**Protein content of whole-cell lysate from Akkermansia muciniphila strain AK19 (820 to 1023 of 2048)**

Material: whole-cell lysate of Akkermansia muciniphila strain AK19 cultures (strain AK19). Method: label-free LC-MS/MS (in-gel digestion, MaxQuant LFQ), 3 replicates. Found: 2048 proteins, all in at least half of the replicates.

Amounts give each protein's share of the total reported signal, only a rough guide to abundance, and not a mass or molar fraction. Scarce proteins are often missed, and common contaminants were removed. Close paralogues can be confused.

| Rank | Id | Protein | Share (ppm) | Seen in |
| --- | --- | --- | --- | --- |
| 820 | WP_128153805.1 | type I restriction endonuclease subunit R | 160 | 3/3 |
| 821 | WP_205597364.1 | zinc metallopeptidase | 160 | 3/3 |
| 822 | WP_128153526.1 | hypothetical protein | 160 | 3/3 |
| 823 | WP_022198213.1 | alpha-amylase | 160 | 3/3 |
| 824 | WP_094136915.1 | F0F1 ATP synthase subunit alpha | 160 | 3/3 |
| 825 | WP_022397786.1 | elongation factor G | 160 | 3/3 |
| 826 | WP_102734142.1 | hypothetical protein | 160 | 3/3 |
| 827 | WP_046437082.1 | thioredoxin family protein | 160 | 3/3 |
| 828 | WP_197736685.1 | DUF362 domain-containing protein | 160 | 3/3 |
| 829 | WP_161994167.1 | efflux RND transporter periplasmic adaptor subunit | 160 | 3/3 |
| 830 | WP_102721757.1 | DNA gyrase subunit A | 160 | 3/3 |
| 831 | WP_161994072.1 | thioredoxin family protein | 160 | 3/3 |
| 832 | WP_102733298.1 | efflux RND transporter periplasmic adaptor subunit | 160 | 3/3 |
| 833 | WP_022198784.1 | carboxy terminal-processing peptidase | 160 | 3/3 |
| 834 | WP_022198152.1 | lysine--tRNA ligase | 160 | 3/3 |
| 835 | WP_102734308.1 | 4-(cytidine 5-diphospho)-2-C-methyl-D-erythritol kinase | 160 | 3/3 |
| 836 | WP_022396118.1 | TrkA family potassium uptake protein | 160 | 3/3 |
| 837 | WP_206627326.1 | sugar O-acetyltransferase | 160 | 3/3 |
| 838 | WP_128153718.1 | hypothetical protein | 160 | 3/3 |
| 839 | dtd | D-aminoacyl-tRNA deacylase | 160 | 3/3 |
| 840 | WP_022197197.1 | hypothetical protein | 160 | 3/3 |
| 841 | WP_128153872.1 | hypothetical protein | 160 | 3/3 |
| 842 | WP_022397497.1 | tyrosine--tRNA ligase | 160 | 3/3 |
| 843 | WP_046436036.1 | nucleotidyl transferase AbiEii/AbiGii toxin family protein | 160 | 3/3 |
| 844 | WP_102732572.1 | C-GCAxxG-C-C family protein | 150 | 3/3 |
| 845 | WP_102721957.1 | ribosome biogenesis GTPase Der | 150 | 3/3 |
| 846 | WP_042448973.1 | translation initiation factor IF-1 | 150 | 3/3 |
| 847 | WP_102734547.1 | 4-hydroxy-3-methylbut-2-enyl diphosphate reductase | 150 | 3/3 |
| 848 | WP_240454361.1 | transcription termination factor Rho | 150 | 3/3 |
| 849 | WP_128153897.1 | MG2 domain-containing protein | 150 | 3/3 |
| 850 | ftsH | ATP-dependent zinc metalloprotease FtsH | 150 | 3/3 |
| 851 | WP_046434524.1 | ATP-dependent Clp protease ATP-binding subunit ClpX | 150 | 3/3 |
| 852 | WP_102734703.1 | adenylosuccinate synthase | 150 | 3/3 |
| 853 | WP_022198790.1 | redoxin domain-containing protein | 150 | 3/3 |
| 854 | WP_161994137.1 | hypothetical protein | 150 | 3/3 |
| 855 | WP_102734382.1 | DEAD/DEAH box helicase | 150 | 3/3 |
| 856 | gmhA | Phosphoheptose isomerase | 150 | 3/3 |
| 857 | WP_102734462.1 | membrane protein insertase YidC | 150 | 3/3 |
| 858 | WP_065529188.1 | hypothetical protein | 150 | 3/3 |
| 859 | WP_102734599.1 | 2-dehydropantoate 2-reductase | 150 | 3/3 |
| 860 | WP_022396140.1 | imidazole glycerol phosphate synthase subunit HisH | 150 | 3/3 |
| 861 | WP_102733488.1 | beta-galactosidase | 150 | 3/3 |
| 862 | WP_102734088.1 | AAA family ATPase | 150 | 3/3 |
| 863 | WP_102734745.1 | ATP-dependent Clp protease ATP-binding subunit | 150 | 3/3 |
| 864 | WP_012420096.1 | methylenetetrahydrofolate reductase | 150 | 3/3 |
| 865 | WP_102722259.1 | citramalate synthase | 150 | 3/3 |
| 866 | WP_128153375.1 | rhodanese-like domain-containing protein | 150 | 3/3 |
| 867 | WP_102734934.1 | UDP-N-acetylmuramoyl-L-alanyl-D-glutamate--2,6-diaminopimelate ligase | 150 | 3/3 |
| 868 | WP_240454302.1 | molybdopterin-dependent oxidoreductase | 150 | 3/3 |
| 869 | WP_102734899.1 | NAD(+) synthase | 150 | 3/3 |
| 870 | WP_143245840.1 | hypothetical protein | 150 | 3/3 |
| 871 | WP_102722307.1 | hypothetical protein | 150 | 3/3 |
| 872 | WP_128153950.1 | hypothetical protein | 140 | 3/3 |
| 873 | WP_012421044.1 | methylmalonyl Co-A mutase-associated GTPase MeaB | 140 | 3/3 |
| 874 | WP_102734518.1 | hypothetical protein | 140 | 3/3 |
| 875 | WP_197736719.1 | peptide chain release factor 2 | 140 | 3/3 |
| 876 | WP_022196910.1 | hypothetical protein | 140 | 3/3 |
| 877 | WP_012420612.1 | DNA-directed RNA polymerase subunit omega | 140 | 3/3 |
| 878 | WP_012419245.1 | glycoside hydrolase N-terminal domain-containing protein | 140 | 3/3 |
| 879 | WP_102734941.1 | serine protease | 140 | 3/3 |
| 880 | WP_012420536.1 | outer membrane lipoprotein-sorting protein | 140 | 3/3 |
| 881 | WP_102732571.1 | rubrerythrin | 140 | 3/3 |
| 882 | WP_128157538.1 | glutamine--tRNA ligase/YqeY domain fusion protein | 140 | 3/3 |
| 883 | WP_102734227.1 | ATP-binding protein | 140 | 3/3 |
| 884 | WP_102734014.1 | DNA topoisomerase | 140 | 3/3 |
| 885 | WP_046437680.1 | sodium/solute symporter | 140 | 3/3 |
| 886 | WP_102734705.1 | carbohydrate porin | 140 | 3/3 |
| 887 | WP_022398097.1 | response regulator transcription factor | 140 | 3/3 |
| 888 | WP_102733641.1 | SufD family Fe-S cluster assembly protein | 140 | 3/3 |
| 889 | WP_046437001.1 | hypothetical protein | 140 | 3/3 |
| 890 | WP_102722326.1 | O-acetylhomoserine aminocarboxypropyltransferase/cysteine synthase | 140 | 3/3 |
| 891 | WP_102732635.1 | NAD(P)-dependent oxidoreductase | 140 | 3/3 |
| 892 | WP_046437962.1 | pyruvate kinase | 140 | 3/3 |
| 893 | WP_102732034.1 | hypothetical protein | 140 | 3/3 |
| 894 | WP_102732198.1 | valine--pyruvate transaminase | 140 | 3/3 |
| 895 | WP_022197264.1 | cupin domain-containing protein | 140 | 3/3 |
| 896 | WP_237973599.1 | dipeptidase | 140 | 3/3 |
| 897 | WP_102732384.1 | RsmD family RNA methyltransferase | 140 | 3/3 |
| 898 | rpsT | Small ribosomal subunit protein bS20 | 140 | 3/3 |
| 899 | WP_102733143.1 | hypothetical protein | 140 | 2/3 |
| 900 | WP_180970943.1 | 4-alpha-glucanotransferase | 140 | 3/3 |
| 901 | WP_022396487.1 | glutamine amidotransferase | 140 | 3/3 |
| 902 | WP_102733429.1 | hypothetical protein | 140 | 2/3 |
| 903 | WP_094139575.1 | dihydrodipicolinate synthase family protein | 140 | 3/3 |
| 904 | WP_128153745.1 | bifunctional 3,4-dihydroxy-2-butanone-4-phosphate synthase/GTP cyclohydrolase II | 140 | 3/3 |
| 905 | WP_128153469.1 | hypothetical protein | 140 | 3/3 |
| 906 | WP_094139134.1 | VWA domain-containing protein | 140 | 3/3 |
| 907 | WP_232051417.1 | sigma-70 family RNA polymerase sigma factor | 130 | 3/3 |
| 908 | WP_102733494.1 | His-Xaa-Ser system radical SAM maturase HxsC | 130 | 3/3 |
| 909 | WP_161994083.1 | MFS transporter | 130 | 3/3 |
| 910 | WP_046434442.1 | polyphosphate kinase 1 | 130 | 3/3 |
| 911 | WP_022396156.1 | molecular chaperone DnaJ | 130 | 3/3 |
| 912 | WP_232051421.1 | NADH:flavin oxidoreductase | 130 | 3/3 |
| 913 | WP_205597317.1 | efflux RND transporter periplasmic adaptor subunit | 130 | 3/3 |
| 914 | WP_102734940.1 | trypsin-like peptidase domain-containing protein | 130 | 3/3 |
| 915 | WP_022398179.1 | response regulator transcription factor | 130 | 3/3 |
| 916 | WP_102733284.1 | hypothetical protein | 130 | 3/3 |
| 917 | WP_180971134.1 | lipid A deacylase LpxR family protein | 130 | 3/3 |
| 918 | WP_022198471.1 | sulfatase-like hydrolase/transferase | 130 | 3/3 |
| 919 | WP_102721396.1 | proline--tRNA ligase | 130 | 3/3 |
| 920 | hisF | Imidazole glycerol phosphate synthase subunit HisF | 130 | 3/3 |
| 921 | WP_161994156.1 | glycoside hydrolase N-terminal domain-containing protein | 130 | 3/3 |
| 922 | WP_046436248.1 | PfkB family carbohydrate kinase | 130 | 3/3 |
| 923 | WP_022197484.1 | anthranilate phosphoribosyltransferase | 130 | 3/3 |
| 924 | WP_161994054.1 | LicD family protein | 130 | 3/3 |
| 925 | WP_022197655.1 | orotate phosphoribosyltransferase | 130 | 3/3 |
| 926 | WP_240454387.1 | serine hydroxymethyltransferase | 130 | 3/3 |
| 927 | WP_102733538.1 | hypothetical protein | 130 | 3/3 |
| 928 | gatA | Glutamyl-tRNA(Gln) amidotransferase subunit A | 130 | 3/3 |
| 929 | rpsC | Small ribosomal subunit protein uS3 | 130 | 2/3 |
| 930 | WP_012419120.1 | ATP-dependent Clp protease ATP-binding subunit | 130 | 3/3 |
| 931 | WP_102734162.1 | class I mannose-6-phosphate isomerase | 130 | 3/3 |
| 932 | WP_128153809.1 | hypothetical protein | 130 | 3/3 |
| 933 | WP_012421072.1 | PTS sugar transporter subunit IIA | 130 | 3/3 |
| 934 | WP_102722102.1 | UDP-N-acetylmuramate--L-alanine ligase | 130 | 3/3 |
| 935 | WP_022397088.1 | Gldg family protein | 130 | 3/3 |
| 936 | WP_102734575.1 | alpha amylase C-terminal domain-containing protein | 130 | 3/3 |
| 937 | WP_162000118.1 | outer membrane protein assembly factor BamA | 130 | 3/3 |
| 938 | WP_094140204.1 | biosynthetic-type acetolactate synthase large subunit | 130 | 3/3 |
| 939 | WP_128153533.1 | PEGA domain-containing protein | 130 | 3/3 |
| 940 | WP_046435244.1 | malate dehydrogenase | 130 | 3/3 |
| 941 | WP_102735008.1 | ornithine carbamoyltransferase | 130 | 3/3 |
| 942 | WP_012419650.1 | ribonuclease III | 130 | 3/3 |
| 943 | WP_164917386.1 | pyridoxal-phosphate dependent enzyme | 130 | 3/3 |
| 944 | WP_102733596.1 | GDSL-type esterase/lipase family protein | 130 | 3/3 |
| 945 | WP_102721201.1 | methionine adenosyltransferase | 130 | 3/3 |
| 946 | WP_128153848.1 | hypothetical protein | 130 | 3/3 |
| 947 | WP_012420123.1 | metal-dependent transcriptional regulator | 120 | 3/3 |
| 948 | WP_102732851.1 | MlaD family protein | 120 | 3/3 |
| 949 | WP_161994074.1 | prephenate dehydrogenase/arogenate dehydrogenase family protein | 120 | 3/3 |
| 950 | WP_161994066.1 | mitochondrial fission ELM1 family protein | 120 | 3/3 |
| 951 | WP_022398263.1 | NAD(P)-dependent oxidoreductase | 120 | 3/3 |
| 952 | WP_180970995.1 | argininosuccinate lyase | 120 | 3/3 |
| 953 | WP_046436044.1 | helix-turn-helix transcriptional regulator | 120 | 3/3 |
| 954 | WP_094139251.1 | glutamate 5-kinase | 120 | 3/3 |
| 955 | WP_102722544.1 | peptidyl-prolyl cis-trans isomerase | 120 | 3/3 |
| 956 | WP_102733320.1 | M60 family metallopeptidase | 120 | 3/3 |
| 957 | WP_102733816.1 | hypothetical protein | 120 | 3/3 |
| 958 | WP_022197949.1 | polyprenyl synthetase family protein | 120 | 3/3 |
| 959 | WP_022395955.1 | acyl-CoA carboxylase subunit beta | 120 | 3/3 |
| 960 | WP_102734878.1 | nucleoside triphosphate pyrophosphohydrolase | 120 | 3/3 |
| 961 | WP_012419149.1 | DUF488 domain-containing protein | 120 | 3/3 |
| 962 | WP_102734247.1 | bifunctional hydroxymethylpyrimidine kinase/phosphomethylpyrimidine kinase | 120 | 3/3 |
| 963 | WP_240042797.1 | arginine--tRNA ligase | 120 | 3/3 |
| 964 | WP_102721243.1 | hypothetical protein | 120 | 3/3 |
| 965 | WP_102732923.1 | preprotein translocase subunit SecY | 120 | 3/3 |
| 966 | WP_180971284.1 | hypothetical protein | 120 | 3/3 |
| 967 | WP_022197931.1 | DUF3313 family protein | 120 | 3/3 |
| 968 | WP_180971054.1 | PTS sugar transporter subunit IIA | 120 | 2/3 |
| 969 | WP_065529542.1 | signal peptidase II | 120 | 3/3 |
| 970 | WP_022197900.1 | metalloregulator ArsR/SmtB family transcription factor | 120 | 3/3 |
| 971 | WP_102734654.1 | thymidylate synthase | 120 | 3/3 |
| 972 | WP_102722065.1 | hypothetical protein | 120 | 3/3 |
| 973 | WP_012420302.1 | pyridoxamine 5-phosphate oxidase | 120 | 3/3 |
| 974 | WP_197736725.1 | beta-galactosidase | 120 | 3/3 |
| 975 | WP_022396473.1 | phosphopantothenoylcysteine decarboxylase | 120 | 3/3 |
| 976 | WP_012420632.1 | polyprenyl synthetase family protein | 120 | 3/3 |
| 977 | WP_022198018.1 | hypothetical protein | 120 | 3/3 |
| 978 | WP_022397567.1 | glutamate 5-kinase | 120 | 3/3 |
| 979 | WP_046437351.1 | signal peptidase I | 120 | 3/3 |
| 980 | WP_022197349.1 | NADP-specific glutamate dehydrogenase | 120 | 3/3 |
| 981 | WP_022395996.1 | AMP-binding protein | 110 | 3/3 |
| 982 | prfA | Peptide chain release factor 1 | 110 | 3/3 |
| 983 | WP_042447403.1 | amino acid permease | 110 | 3/3 |
| 984 | WP_022197457.1 | alpha/beta fold hydrolase | 110 | 3/3 |
| 985 | WP_102722078.1 | DNA polymerase I | 110 | 3/3 |
| 986 | WP_102734747.1 | tRNA cyclic N6-threonylcarbamoyladenosine(37) synthase TcdA | 110 | 3/3 |
| 987 | WP_102734936.1 | LysM peptidoglycan-binding domain-containing protein | 110 | 3/3 |
| 988 | WP_102721703.1 | asparagine--tRNA ligase | 110 | 3/3 |
| 989 | WP_094139171.1 | UDP-N-acetylmuramoyl-L-alanine--D-glutamate ligase | 110 | 3/3 |
| 990 | WP_102733846.1 | fumarylacetoacetate hydrolase family protein | 110 | 3/3 |
| 991 | WP_022396022.1 | aspartate-semialdehyde dehydrogenase | 110 | 3/3 |
| 992 | WP_102722805.1 | hypothetical protein | 110 | 3/3 |
| 993 | WP_102733975.1 | multidrug efflux RND transporter permease subunit | 110 | 3/3 |
| 994 | WP_022197529.1 | EpsI family protein | 110 | 3/3 |
| 995 | WP_102733386.1 | sugar MFS transporter | 110 | 3/3 |
| 996 | WP_102733867.1 | AAA family ATPase | 110 | 3/3 |
| 997 | WP_012420244.1 | magnesium transporter CorA family protein | 110 | 3/3 |
| 998 | WP_012420286.1 | hypothetical protein | 110 | 3/3 |
| 999 | ruvC | Crossover junction endodeoxyribonuclease RuvC | 110 | 3/3 |
| 1000 | WP_046434602.1 | hypothetical protein | 110 | 3/3 |
| 1001 | WP_161994088.1 | polyphenol oxidase family protein | 110 | 3/3 |
| 1002 | WP_102722167.1 | lysophospholipid acyltransferase family protein | 110 | 3/3 |
| 1003 | alaS | Alanine--tRNA ligase | 110 | 3/3 |
| 1004 | WP_232051392.1 | hypothetical protein | 110 | 3/3 |
| 1005 | WP_102734571.1 | class I SAM-dependent methyltransferase | 110 | 3/3 |
| 1006 | WP_202976311.1 | AAA family ATPase | 110 | 3/3 |
| 1007 | WP_102733388.1 | L-fuculokinase | 110 | 3/3 |
| 1008 | WP_128153562.1 | transglycosylase domain-containing protein | 110 | 3/3 |
| 1009 | WP_102734694.1 | bifunctional proline dehydrogenase/L-glutamate gamma-semialdehyde dehydrogenase | 110 | 3/3 |
| 1010 | fmt | Methionyl-tRNA formyltransferase | 110 | 3/3 |
| 1011 | WP_022198485.1 | NUDIX domain-containing protein | 110 | 3/3 |
| 1012 | WP_102734585.1 | DUF3737 family protein | 110 | 3/3 |
| 1013 | WP_102713795.1 | cell division protein FtsA | 110 | 3/3 |
| 1014 | WP_012420611.1 | SsrA-binding protein SmpB | 110 | 2/3 |
| 1015 | WP_012419224.1 | type IV pilus twitching motility protein PilT | 110 | 3/3 |
| 1016 | WP_012420005.1 | exodeoxyribonuclease III | 110 | 3/3 |
| 1017 | WP_012419394.1 | deoxycytidylate deaminase | 110 | 3/3 |
| 1018 | WP_022197147.1 | 3-isopropylmalate dehydratase small subunit | 110 | 3/3 |
| 1019 | WP_146018255.1 | tRNA preQ1(34) S-adenosylmethionine ribosyltransferase-isomerase QueA | 110 | 3/3 |
| 1020 | WP_102733562.1 | N-acetyl-gamma-glutamyl-phosphate reductase | 110 | 3/3 |
| 1021 | WP_042448087.1 | NPCBM/NEW2 domain-containing protein | 110 | 3/3 |
| 1022 | WP_102734586.1 | aldo/keto reductase | 110 | 3/3 |
| 1023 | WP_102722219.1 | heavy metal translocating P-type ATPase | 110 | 3/3 |